Oryza sativa LOC_Os11g06390 – Actin

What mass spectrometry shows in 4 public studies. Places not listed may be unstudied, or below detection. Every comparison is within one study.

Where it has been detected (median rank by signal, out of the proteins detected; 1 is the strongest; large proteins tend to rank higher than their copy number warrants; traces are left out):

anther	no. 15 of 1700 (1 study)
leaf	no. 1200 of 7500 (3 studies, 520 to 1900)
seed	no. 1400 of 6000 (1 study)
leaf (Oryza sativa with Magnaporthe oryzae)	no. 1100 of 2300 (1 study)

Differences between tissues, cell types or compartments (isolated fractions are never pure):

seed vs leaf — Oryza sativa — 2.7× lower (n=3)